glnQ, Glutamine transport ATP-binding protein GlnQ, Pseudomonas putida [Q88D07]

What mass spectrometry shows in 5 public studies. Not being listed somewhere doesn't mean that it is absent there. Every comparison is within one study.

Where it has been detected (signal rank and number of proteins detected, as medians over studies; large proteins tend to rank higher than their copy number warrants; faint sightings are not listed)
• cultured cells: rank 1500 of 2600 (4 studies, 1500 to 1600)

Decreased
• CRISPRi PP_0368+PP_0812+PP_0815+PP_2136 vs control strain [Pseudomonas putida KT2440 CRISPRi strains engineered for isoprenol production]: quantified only in control (n=3)
• CRISPRi PP_0812+PP_0813 vs control strain [Pseudomonas putida KT2440 CRISPRi strains engineered for isoprenol production]: quantified only in control (n=3)
• CRISPRi PP_0812+PP_0815+PP_4189 vs control strain [Pseudomonas putida KT2440 CRISPRi strains engineered for isoprenol production]: quantified only in control (n=3)